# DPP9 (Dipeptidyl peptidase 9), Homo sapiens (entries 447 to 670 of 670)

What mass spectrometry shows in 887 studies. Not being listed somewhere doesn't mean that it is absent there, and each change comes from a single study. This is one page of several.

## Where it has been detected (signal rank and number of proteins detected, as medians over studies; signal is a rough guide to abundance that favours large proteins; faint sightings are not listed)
- NB4 cells [rank 2700 of 4900 (2 studies, 2400 to 3100)]
- left atrium [rank 2800 of 5300 (1 study)]
- THP-1 cells (Homo sapiens with Semliki Forest virus) [rank 2700 of 4900 (1 study)]
- medulloblastoma [rank 3500 of 8200 (1 study)]
- OMM2.5 cells [rank 2300 of 3400 (1 study)]
- cerebral organoids [rank 3300 of 7200 (4 studies, 1600 to 4600)]
- IGROV1 cells [rank 2800 of 5200 (1 study)]
- SK-N-SH cells (Homo sapiens with West Nile virus) [rank 2200 of 3200 (1 study)]
- medulloblastoma tumor [rank 3600 of 8300 (1 study)]
- LS174T cells [rank 2700 of 4700 (2 studies, 2400 to 3100)]
- KURAMOCHI cells [rank 2800 of 5100 (1 study)]
- embryoid bodies [rank 3400 of 7200 (1 study)]
- IMR-90 cells [rank 3500 of 7500 (1 study)]
- fibroblasts (Homo sapiens with Human betaherpesvirus 5) [rank 3300 of 6900 (1 study)]
- LUHMES cells [rank 2800 of 4700 (2 studies, 2100 to 3400)]
- induced neurons [rank 3600 of 8100 (2 studies, 2800 to 4400)]
- SW48 cells [rank 2300 of 3400 (1 study)]
- A549-hACE2 cells (Homo sapiens with Severe acute respiratory syndrome coronavirus 2) [rank 3300 of 6700 (1 study)]
- induced regulatory T cells [rank 2400 of 3500 (1 study)]
- aortic valve [rank 2500 of 3800 (1 study)]
- D283 Med cells [rank 4000 of 9600 (1 study)]
- iPSC-derived astrocytes [rank 3400 of 6900 (3 studies, 1600 to 4300)]
- ovarian tumor [rank 3600 of 7300 (3 studies, 3300 to 4600)]
- induced hepatocytes [rank 3200 of 5900 (1 study)]
- A549-hACE2 cells [rank 3400 of 6700 (1 study)]
- chronic lymphocytic leukemia cells [rank 2500 of 3600 (2 studies, 2100 to 3000)]
- urothelial tumor cells [rank 2500 of 3700 (1 study)]
- prostate cancer cells [rank 3800 of 8400 (2 studies, 3200 to 4400)]
- HMC3 cells [rank 3700 of 8100 (2 studies, 1900 to 5500)]
- COR-L24 cells [rank 3800 of 8500 (1 study)]
- tumor-associated macrophages [rank 2900 of 4700 (2 studies, 1100 to 4700)]
- iPSC-derived dopaminergic neurons [rank 3900 of 8800 (1 study)]
- white matter [rank 3500 of 6900 (1 study)]
- SEM cells [rank 3800 of 8100 (1 study)]
- jejunal enteroids [rank 3500 of 6700 (1 study)]
- astrocytes (Homo sapiens with Severe acute respiratory syndrome coronavirus 2) [rank 3200 of 5600 (1 study)]
- BE(2)-C cells [rank 3700 of 7400 (1 study)]
- Kasumi-1 cells [rank 2900 of 4500 (3 studies, 2200 to 2900)]
- OVCAR-3 cells [rank 4000 of 8700 (2 studies, 2800 to 5100)]
- leukemic stem/progenitor cells [rank 3800 of 7800 (1 study)]
- frontal cortex [rank 3200 of 5500 (2 studies, 2800 to 3600)]
- colon mucosa [rank 3000 of 4900 (1 study)]
- brain organoids (Homo sapiens with Oropouche virus) [rank 3100 of 5200 (1 study)]
- cortical organoids [rank 3400 of 6100 (1 study)]
- VCaP cells [rank 3700 of 7100 (1 study)]
- colon [rank 3300 of 5800 (2 studies, 3100 to 3500)]
- iPSC-derived cardiomyocytes [rank 3500 of 6300 (2 studies, 3300 to 3600)]
- pancreas [rank 3500 of 6300 (2 studies, 3200 to 3700)]
- thoracic aorta [rank 3600 of 6800 (1 study)]
- astrocytes (Homo sapiens with Human immunodeficiency virus 1 with Severe acute respiratory syndrome coronavirus 2) [rank 3300 of 5600 (1 study)]
- iPSC-derived midbrain progenitor cells [rank 3600 of 6700 (1 study)]
- skull bone marrow [rank 2900 of 4300 (1 study)]
- LGG275 astrocytoma cells [rank 3200 of 5300 (1 study)]
- breast [rank 3600 of 6600 (2 studies, 2700 to 4500)]
- A549 cells (Homo sapiens with Human adenovirus C serotype 5) [rank 3400 of 5600 (1 study)]
- ERα-CALUX cells [rank 3100 of 4700 (1 study)]
- mobilized peripheral blood CD34+ cells [rank 4100 of 8300 (1 study)]
- colon organoids [rank 3300 of 5400 (2 studies, 1800 to 4800)]
- HCT-15 cells [rank 3500 of 5900 (2 studies, 2700 to 4200)]
- iPSC-derived neurons [rank 3900 of 7500 (4 studies, 3600 to 4400)]
- substantia nigra [rank 3300 of 5000 (2 studies, 2900 to 3600)]
- pelvis [rank 3400 of 5400 (1 study)]
- tonsil [rank 3300 of 5000 (1 study)]
- esophagus [rank 3600 of 5900 (2 studies)]
- VL-17A cells [rank 3600 of 6100 (1 study)]
- skin [rank 3400 of 5300 (2 studies, 3200 to 3700)]
- KYSE-270 cells [rank 4300 of 8300 (1 study)]
- HEL cells [rank 3500 of 5500 (1 study)]
- anterior lens capsule [rank 3500 of 5500 (1 study)]
- jejunal mucosa [rank 3800 of 6400 (1 study)]
- brain [rank 3400 of 5100 (3 studies, 2400 to 3600)]
- pluripotent stem cells [rank 3600 of 5600 (1 study)]
- iPSC-derived cortical neurons [rank 3500 of 5500 (2 studies, 2800 to 4300)]
- KMS-34 cells [rank 3200 of 4700 (1 study)]
- MD55A3 cells [rank 4200 of 7700 (1 study)]
- colon cancer cells [rank 3700 of 6100 (1 study)]
- AML blasts [rank 3600 of 5800 (2 studies, 3400 to 3900)]
- peripheral blood leukemia cells [rank 3600 of 5700 (2 studies, 3600 to 3700)]
- hepatic stellate cells [rank 3900 of 6400 (1 study)]
- PEO1 cells [rank 3900 of 6300 (1 study)]
- LM3 cells [rank 3600 of 5300 (1 study)]
- jejunal enterocytes [rank 3900 of 6200 (1 study)]
- CaOV3 cells [rank 3500 of 5000 (1 study)]
- retinal pigment epithelium [rank 4200 of 7100 (1 study)]
- vertebra [rank 3800 of 5700 (1 study)]
- KCNR cells [rank 4700 of 8700 (1 study)]
- MAST109 cells [rank 4700 of 8700 (1 study)]
- colon goblet cells [rank 4100 of 6800 (1 study)]
- temporal cortex [rank 3700 of 5300 (1 study)]
- hippocampal graft (Homo sapiens with Mus musculus) [rank 4400 of 7600 (1 study)]
- testis [rank 3900 of 5700 (1 study)]
- neural stem cells [rank 4700 of 8400 (2 studies, 4200 to 5100)]
- kidney [rank 4100 of 6400 (1 study)]
- SET-2 cells [rank 4000 of 5900 (1 study)]
- granulosa cells [rank 4000 of 5700 (1 study)]
- kidney tubulointerstitium [rank 4400 of 6800 (1 study)]
- Mast97 cells [rank 5100 of 8700 (1 study)]
- skin tumor [rank 4400 of 6500 (1 study)]
- N/TERT-1 keratinocytes [rank 4800 of 6900 (1 study)]
- OV231 cells [rank 5000 of 7200 (1 study)]

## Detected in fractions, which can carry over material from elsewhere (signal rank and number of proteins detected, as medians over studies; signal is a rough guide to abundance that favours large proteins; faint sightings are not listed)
- fibroblasts, cytosol (Homo sapiens with Murine respirovirus) [rank 570 of 5900 (1 study)]
- fibroblasts, cytosol [rank 600 of 6100 (1 study)]
- brain microvascular endothelial cells, extracellular vesicles [rank 340 of 1500 (1 study)]
- HNSCC cell lines, culture medium [rank 500 of 3000 (1 study)]
- lung cancer cell lines, culture medium [rank 640 of 4100 (1 study)]
- DiFi cells, extracellular nanoparticles [rank 380 of 1300 (1 study)]
- pancreatic cancer cell lines, culture medium [rank 690 of 4100 (1 study)]
- retina, lysis buffer extract [rank 800 of 4400 (1 study)]
- MDA-MB-231 cells, culture medium [rank 640 of 2800 (2 studies, 630 to 660)]
- cancer-associated fibroblasts, culture medium [rank 780 of 4100 (1 study)]
- colorectal cancer cell lines, culture medium [rank 850 of 4100 (1 study)]
- HBEC34-KT cells, culture medium [rank 960 of 5000 (1 study)]
- LS1034 cells, culture medium [rank 1100 of 5700 (1 study)]
- PC-3 cells, extracellular vesicles [rank 920 of 3600 (1 study)]
- MDA-MB-231 cells, cytosol [rank 1000 of 4200 (1 study)]
- HUVEC, culture medium [rank 860 of 3100 (1 study)]
- engineered vascular tissue, soluble extract [rank 1700 of 8100 (1 study)]
- angular gyrus, sarkosyl-insoluble fraction [rank 1200 of 4000 (1 study)]
- engineered vascular tissue, ECM-enriched extract (guanidine) [rank 2000 of 7800 (1 study)]

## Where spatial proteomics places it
- cytosol [U2OS cells, HEK293 cells, SGBS preadipocytes, THP-1 cells, iNeurons, iPSC-CMs, A549 cells]

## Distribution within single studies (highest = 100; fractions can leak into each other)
- pleura cancer cell lines 100, thyroid cancer cells 85, kidney cancer cell lines 67, biliary tract cancer cell lines 55, down to bone cancer cell lines 19
- SK-BR-3 cells 100, HCC1954 cells 71, BT-549 cells 67, HCC1937 cells 67, down to HCC1187 cells 55
- HCC1419 cells 100, MDA-MB-157 cells 96, BT-20 cells 82, SUM149PT cells 74, down to T47D cells 51
- MDA-MB-231 cells 100, SUM185PE cells 65, BT-549 cells 62, MDA-MB-453 cells 57, down to HCC1599 cells 44
- foreskin fibroblasts 100, induced pluripotent stem cells 45, embryoid bodies 38
- RKO cells 100, HT-29 cells 81, induced pluripotent stem cells 51
- foreskin fibroblasts 100, embryonic stem cells 54, embryoid bodies 52
- foreskin fibroblasts 100, embryonic stem cells 63, embryoid bodies 57
- UT-7 cells 100, MV4-11 cells 82, MOLM-13 cells 80, EOL-1 cells 79, down to SET-2 cells 13
- G-361 cells 100, A375 cells 80, SK-MEL-1 cells 63, RPMI-7951 cells 61, down to SK-MEL-3 cells 40
- HUVEC 100, iPSC-derived endothelial cells 39, induced pluripotent stem cells 10
- CAL-33 cells 100, SK-N-AS cells 86, HEK293T cells 55, Jurkat cells 39
- RPE1 cells 100, HCT116 cells 79, HEK293T cells 49, U2OS cells 47
- HuH-1 cells 100, Hep3B cells 91, SNU-387 cells 74, Huh7 cells 73, down to SNU-182 cells 26
- NCI-H1975 cells 100, NCI-H2030 cells 99, SK-MEL-2 cells 85, SK-MEL-147 cells 75, down to K562 cells 36
- AsPC-1 cells 100, SW1990 cells 62, MIA PaCa-2 cells 52, Panc 10.05 cells 45, down to PANC-1 cells 36
- HuH-1 cells 100, Hep3B cells 90, Huh7 cells 73, SNU-387 cells 73, down to SNU-182 cells 26
- NCI-H23 cells culture medium 100, NCI-H1975 cells culture medium 85, NCI-H1437 cells culture medium 31
- GIN31 cells membranes 100, astrocytes membranes 68, GIN28 cells membranes 60, GIN8 cells membranes 12
- ES-2 cells 100, SK-OV-3 cells 73, OVSAHO cells 55, A2780 cells 49, down to NIH:OVCAR-3 cells 28
- fractions of neural stem cells: cytosol 100, whole 92, nucleus 26
- MOLM-16 cells 100, K562 cells 43, NOMO-1 cells 37
- fractions of MDA-MB-231 cells: small extracellular vesicles 100, large extracellular vesicles 52, blebbisomes 46, motile vesicles 44

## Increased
- SARS-CoV-2 infection (24 h) vs mock, in human Calu-3 cells: 1.4x (n=3)
- conversion into adipocyte-like cells vs non-converted fibroblasts, in normal human dermal fibroblasts cultured in vitro: 1.9x (n=6)
- TGFB1 (10 ng/mL, 48 h) vs untreated, in human HCCLM3 hepatocellular carcinoma cells: 1.5x (n=3)
- cysteine-free medium vs complete medium (24 h), in human HEK293T cells: 1.6x (n=4)
- MG132 vs DMSO in cysteine-free medium, in human HEK293T cells: 2.3x (n=4)
- Ngn2-induced neurons (18 days) vs hiPSCs, in human hiPSC-derived Ngn2-induced neurons vs human hiPSCs: 1.8x (n=2)
- day 60 vs day 5 of maturation, cTnC D65A mutant, in human iPSC-derived cardiomyocytes: 4.9x (n=3)
- iPSC-derived endothelial cells (day 21) vs undifferentiated iPSCs, in human iPSC-derived endothelial cells vs human induced pluripotent stem cells: 3.8x (n=3)
- day 3 vs day 0 of doxycycline-induced NGN3 differentiation, in human NGN3-inducible iPSC-derived neurons (NGN3m line) differentiated in culture: 1.7x (n=3)
- aortic valve stenosis vs mitral valve regurgitation, in left ventricular myocardial tissue of human adults: 1.7x (n=17)
- M1 macrophages vs monocytes, in monocyte-derived myeloid cells from healthy human blood donors vs monocytes from healthy human blood donors: 3.6x (n=3)
- M2 macrophages vs monocytes, in monocyte-derived myeloid cells from healthy human blood donors vs monocytes from healthy human blood donors: 3.8x (n=3)
- TGF-β1 (10 days) vs untreated, in human MCF10A cells: 1.5x (n=2)
- palbociclib (7 days) vs DMSO, in serum-containing medium, in human MDA-MB-231 breast cancer cells: 1.6x (n=2)
- palbociclib (7 days) vs DMSO, serum-free medium for the last 24 h, in human MDA-MB-231 breast cancer cells: 1.5x (n=3)
- palbociclib (7 days) vs DMSO, in serum-free culture medium of human MDA-MB-231 breast cancer cells: 1.3x (n=3)
- MDA-MB-231 triple-negative breast cancer cells vs non-tumorigenic MCF-10A cells, in human MDA-MB-231 breast cancer cells vs human MCF-10A breast epithelial cells: 1.9x (n=9)
- radioresistant vs parental (radiosensitive), in human MDA-MB-231 triple-negative breast cancer cells: 1.9x (n=3)
- 10 nM crenolanib plus 50 nM HPI-1 vs DMSO control, in extracellular vesicles secreted by human MOLM-14 acute myeloid leukemia cells: 1.3x (n=3)
- IGF1 supplementation vs none, day 9 of differentiation, in primary human myotubes differentiated in culture from skeletal muscle myoblasts in serum-free medium: 1.6x (n=4)
- day 59 duct-like organoids vs day 13 pancreatic progenitors, in pancreatic cells differentiated in vitro from human embryonic stem cell line HUES8: 1.5x (n=3)
- PC3 prostate cancer cells vs benign RWPE-1 cells, both in MEM, in human PC3 prostate cancer cells vs human RWPE-1 benign prostate epithelial cells: 2.2x (n=3)
- signet ring carcinoma cells vs non-cancerous epithelial cells, in laser-microdissected cells from formalin-fixed prostate tissue of a patient with signet ring cell carcinoma: 1.7x (n=3)
- 48 h after enzymatic dissociation vs undissociated monolayer, in human induced pluripotent stem cell-derived retinal pigment epithelium monolayers: 1.3x (n=3)
- enlarged cells vs contact-inhibited cells, both in palbociclib for 6 days, in human RPE1 cells arrested in G1 with palbociclib: 1.3x (n=3)
- stage T2-T3 grade 3 vs stage Ta grade 1 tumours, in urothelial bladder cancer tissue from patients: 5.2x (n=6)
- reconditioning with whole blood vs decellularized, in tissue-engineered human veins: 1.4x (n=15)

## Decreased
- HIV-1 and SARS-CoV-2 co-infection vs mock, in primary human brain astrocytes cultured from healthy cortical tissue: 1.4x (n=3)
- BT-549 triple-negative breast cancer cells vs non-tumorigenic MCF-10A cells, in human BT-549 breast cancer cells vs human MCF-10A breast epithelial cells: 2.1x (n=9)
- STM METTL3 inhibitor vs DMSO, in cultured human cells: 1.4x (n=4)
- 3D bioreactor vs 2D plate culture, exomeres, in conditioned medium of human DiFi colorectal cancer cells: 3.9x (n=3)
- 3D bioreactor vs 2D plate culture, supermeres, in conditioned medium of human DiFi colorectal cancer cells: 17x (n=3)
- gefitinib-resistant HCC827/GR vs parental HCC827, in human HCC827 lung adenocarcinoma cells: 2.1x (n=3)
- narciclasine (24 h) vs DMSO, in human HMC3 microglial cells: 1.6x (n=3)
- FAM134A/B/C, TEX264 and CCPG1 quintuple knockout vs wild type, in day-12 induced neurons derived from human H9 embryonic stem cells: 1.3x (n=3)
- iPSC 201B7 vs parental dermal fibroblasts, in human induced pluripotent stem cells 201B7 vs human dermal fibroblasts HDF1388 in culture: 2.5x (n=3)
- day 5 vs day 3 of doxycycline-induced NGN3 differentiation, in human NGN3-inducible iPSC-derived neurons (NGN3m line) differentiated in culture: 2x (n=3)
- day 7 of differentiation vs day 0 iPSCs, in human Ff-I01 iPSCs differentiated into hepatocyte-like cells in 2D culture: 1.7x (n=3)
- day 9 of differentiation vs day 0 iPSCs, in human Ff-I01 iPSCs differentiated into hepatocyte-like cells in 2D culture: 1.4x (n=3)
- day 11 of differentiation vs day 0 iPSCs, in human Ff-I01 iPSCs differentiated into hepatocyte-like cells in 2D culture: 1.7x (n=3)
- day 13 of differentiation vs day 0 iPSCs, in human Ff-I01 iPSCs differentiated into hepatocyte-like cells in 2D culture: 1.6x (n=3)
- day 17 of differentiation vs day 0 iPSCs, in human Ff-I01 iPSCs differentiated into hepatocyte-like cells in 2D culture: 2.2x (n=2)
- differentiation day 2 (48 h) vs proliferating myoblasts (day -1), in immortalized human KM155C25 skeletal muscle satellite cells: 1.5x (n=3)
- differentiation day 3 (72 h) vs proliferating myoblasts (day -1), in immortalized human KM155C25 skeletal muscle satellite cells: 1.7x (n=3)
- differentiation day 4 (96 h) vs proliferating myoblasts (day -1), in immortalized human KM155C25 skeletal muscle satellite cells: 1.8x (n=3)
- lymphocyte-rich hepatocellular carcinoma vs adjacent normal tissue, in formalin-fixed paraffin-embedded liver tissue from patients with hepatocellular carcinoma: 1.5x (n=13)
- day 15 of differentiation vs day 0, wild type, in human LUHMES cells differentiated towards neurons in culture: 1.5x (n=3)
- CAF-induced MDSC vs immature dendritic cells, in monocyte-derived myeloid cells from healthy human blood donors: 1.8x (n=3)
- sotorasib (5 days) vs DMSO, in human pancreatic ductal adenocarcinoma cells: 1.5x (n=3)
- TNF plus cycloheximide (24 h) vs before treatment, in culture supernatant of human THP-1 cells: 2.6x (n=4)
- TNF plus Smac mimetic plus IDN-6556 (7 h) vs untreated, in culture supernatant of human U937 cells: 1.7x (n=4)

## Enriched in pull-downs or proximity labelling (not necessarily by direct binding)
- FLAG-AK2 pull-down vs empty vector pull-down, both SDA crosslinked in cells, in anti-FLAG pull-downs from human 293 cells transfected with FLAG-AK2 vs anti-FLAG pull-downs from human 293 cells transfected with empty vector: 3.3x (n=3)
- HA-miniTurboID-DPP9 pull-down vs DPP9 knockout cells without bait, in streptavidin pull-downs of biotinylated proteins from human HEK293 DPP9 knockout Flp-In T-REx cells: quantified only in mTB-DPP9 bait (n=3)
- HA-miniTurboID-DPP9 S730A pull-down vs cells without bait, both with thapsigargin, in streptavidin pull-downs of biotinylated proteins from human HEK293 DPP9 knockout Flp-In T-REx cells: 580x (n=2)
- anti-TOMM20 antibody vs control IgG, in antibody-guided proximity-labeling pull-downs from human HEK293T cells: 8.5x (n=3)
- FLAG-YARS1 pull-down vs FLAG tag alone, in anti-FLAG pull-downs from human HEK293T cells transfected with FLAG-tagged YARS1 vs anti-FLAG pull-downs from human HEK293T cells transfected with FLAG tag only: quantified only in FLAG-YARS1 (n=3)
- NUDT5-3xFlag pull-down vs untagged control pull-down, in anti-FLAG pull-downs from human HEK293T cells: quantified only in NUDT5 WT bait (n=3, technical repeats)
- NUDT5 Y74F-3xFlag pull-down vs untagged control pull-down, in anti-FLAG pull-downs from human HEK293T cells: quantified only in NUDT5 Y74F bait (n=3, technical repeats)
- CCDC88A-ALK pull-down vs empty vector pull-down, in affinity purifications from immortalized normal human astrocytes: 2.1x (n=3)
- HA-Ub-PA probe pull-down vs no-probe control, in anti-HA pull-downs from human SH-SY5Y neuroblastoma cell lysates: 2.1x (n=2)

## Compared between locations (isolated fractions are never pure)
- late vs early endosomes, infected without amphotericin B, in Homo sapiens A549 cells: 1.9x higher (n=3)
- nucleus vs cytosol, resting cells, in Homo sapiens CD4+ T cells: 3.9x lower (n=3)
- membrane/organelle fraction vs cytosol, resting cells, in Homo sapiens CD4+ T cells: 2.7x lower (n=3)
- isolated cerebral vessels vs bulk cortical tissue, in cortical brain tissue of healthy adult humans: 2.4x lower (n=4)
- cultured fibroblasts vs cultured keratinocytes, in Homo sapiens: 2.2x lower (n=5)
- exomeres vs extracellular vesicle pellet, 2D culture, in conditioned medium of human DiFi colorectal cancer cells: 2.5x higher (n=3)
- fibroblasts vs iPSCs, in Homo sapiens: 2.2x higher (n=3)
- foreskin fibroblasts vs H9 embryonic stem cells, in Homo sapiens: 1.8x higher (n=3)
- foreskin fibroblasts vs HS980 embryonic stem cells, in Homo sapiens: 1.6x higher (n=3)
- nuclear fraction vs cytoplasmic fraction, in Homo sapiens HEK293F cells: 2.9x lower (n=4)
- HLE cells vs PH5CH hepatocytes, in Homo sapiens: 1.7x lower (n=3)
- HT-29 cells vs iPSCs, in Homo sapiens: 1.6x higher (n=3)
- HUVECs vs iPSCs, in Homo sapiens: 7.4x higher (n=3)
- hiPS cells vs HEK293 cells, both carrying inducible KRAB-dCas9, in Homo sapiens: 3.4x lower (n=3)
- KURAMOCHI vs NIHOVCAR3 cells, in Homo sapiens: 1.6x higher (n=6)
- KURAMOCHI vs CAOV3 cells, in Homo sapiens: 1.5x higher (n=6)
- MoVes vs small EVs, in extracellular vesicles from human MDA-MB-231 breast cancer cells: 2.2x lower (n=3)
- nucleus vs whole cell input, in human neural stem cells: 3.1x lower (n=4)
- nucleus vs cytosol, in human neural stem cells: 3.7x lower (n=4)
- RKO cells vs iPSCs, in Homo sapiens: 2x higher (n=3)

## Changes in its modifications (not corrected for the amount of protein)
- S45 phosphorylation (Q86TI2): glucagon vs vehicle, in human hepatocellular carcinoma cells, phosphopeptide-enriched: quantified only in glucagon (n=4)